# Macaca mulatta GALNT7 (Polypeptide N-acetylgalactosaminyltransferase)

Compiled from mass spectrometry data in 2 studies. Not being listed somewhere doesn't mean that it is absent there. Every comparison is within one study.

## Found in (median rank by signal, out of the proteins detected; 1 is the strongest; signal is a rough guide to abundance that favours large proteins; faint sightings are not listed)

* seminal plasma [rank 490 of 1600 (1 study)]
* stomach [rank 1400 of 6600 (1 study)]
* duodenum [rank 2500 of 5900 (1 study)]
* cecum [rank 4200 of 6500 (1 study)]
* pituitary gland [rank 5000 of 7200 (1 study)]